## Homo sapiens SMOX (Spermine oxidase)

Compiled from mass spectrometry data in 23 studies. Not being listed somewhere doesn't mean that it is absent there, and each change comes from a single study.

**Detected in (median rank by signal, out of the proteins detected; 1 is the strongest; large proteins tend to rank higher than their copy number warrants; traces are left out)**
skin: no. 2400 of 3400 (1 study)
THP-1 macrophages: no. 4400 of 7100 (1 study)
Huh7 cells: no. 4800 of 8500 (2 studies, 3400 to 6200)
SW620 cells: no. 4700 of 7200 (1 study)
PANC-1 cells: no. 5400 of 8600 (1 study)
THP-1 macrophages (Homo sapiens with Vaccinia virus): no. 5000 of 7200 (1 study)

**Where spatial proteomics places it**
cytosol: A549 cells

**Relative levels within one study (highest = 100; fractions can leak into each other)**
BT-549 cells 100, HCC1937 cells 87, HCC1569 cells 60, HCC1954 cells 48, down to MCF7 cells 16
HCC38 cells 100, SUM149PT cells 83, HCC1143 cells 45, MDA-MB-157 cells 42, down to MCF7 cells 24
PEER cells 100, RPMI-8402 cells 83, BE-13 cells 76, MOLT-4 cells 55, down to P30-OHKUBO cells 6

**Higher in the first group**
NS1 G184R vs NS1 G184 virus (dsRNA-binding mutant, F103/M106 background) [human A549 cells]: quantified only in dsRBD mutant FM G184R (n=6)
tubercidin vs DMSO, SARS-CoV infected [human A549-ACE2 cells]: 2.5x (n=4)
tubercidin vs DMSO, SARS-CoV-2 infected [human A549-ACE2 cells]: 2.8x (n=4)
covalent PIN1 inhibitor CL41 vs DMSO [cultured human cells]: 1.4x (n=2)
YRDC knockdown vs control knockdown, both in high threonine medium [human GSC456 glioblastoma stem cells]: 1.5x (n=4)
auxin-induced UPF1 depletion (15 h) vs DMSO [human HCT116 cells with auxin-inducible degron-tagged UPF1]: 1.6x (n=5)
auxin-induced UPF1 depletion (18 h) vs DMSO [human HCT116 cells with auxin-inducible degron-tagged UPF1]: 1.6x (n=5)
auxin-induced UPF1 depletion (24 h) vs DMSO [human HCT116 cells with auxin-inducible degron-tagged UPF1]: 1.6x (n=4)
acetaminophen vs DMSO vehicle [human HepG2 hepatoma cells]: 1.9x (n=3)
elesclomol with CuCl2 vs vehicle (DMSO) [human HT-1080 fibrosarcoma cells]: 2.1x (n=3)
PHD2 and GSTP1 double knockout vs control [human HT29 colorectal cancer cells]: 1.8x (n=3)
hydrogen peroxide (2 h, lysed 24 h later) vs untreated [proliferative early-passage human IMR90 lung fibroblasts]: 3.2x (n=3)
day 4 of differentiation vs day 0 iPSCs [human Ff-I01 iPSCs differentiated into hepatocyte-like cells in 2D culture]: 2.7x (n=2)
day 7 of differentiation vs day 0 iPSCs [human Ff-I01 iPSCs differentiated into hepatocyte-like cells in 2D culture]: 1.9x (n=3)
day 9 of differentiation vs day 0 iPSCs [human Ff-I01 iPSCs differentiated into hepatocyte-like cells in 2D culture]: 1.7x (n=3)
day 11 of differentiation vs day 0 iPSCs [human Ff-I01 iPSCs differentiated into hepatocyte-like cells in 2D culture]: 2.2x (n=3); this study has 3 more such comparisons
erdafitinib-resistant vs parental [human JMSU1 bladder cancer cells]: 2.9x (n=3)
compound T (48 h) vs DMSO [human PC3 cells]: 1.8x (n=3)
SW620 vs SW480 cells [human SW620 colorectal adenocarcinoma cells vs human SW480 colorectal adenocarcinoma cells]: 1.9x (n=3)
temozolomide for 6 days vs untreated [human U251 glioblastoma cells under continuous temozolomide treatment]: 1.7x (n=5)

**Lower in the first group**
RMC-7977 (24 h) vs DMSO [human PANC-1 pancreatic cancer cells]: 1.7x (n=3)
RMC-7977 (168 h) vs DMSO [human PANC-1 pancreatic cancer cells]: 5.9x (n=3)
MVA infection (12 h) vs mock-infected (12 h) [PMA-differentiated human THP-1 macrophages]: 1.5x (n=2)
MVA infection with cytosine arabinoside (12 h) vs mock-infected (12 h) [PMA-differentiated human THP-1 macrophages]: 1.4x (n=2)

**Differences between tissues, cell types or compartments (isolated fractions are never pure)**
HLE cells vs PH5CH hepatocytes [Homo sapiens]: 52x higher (n=3)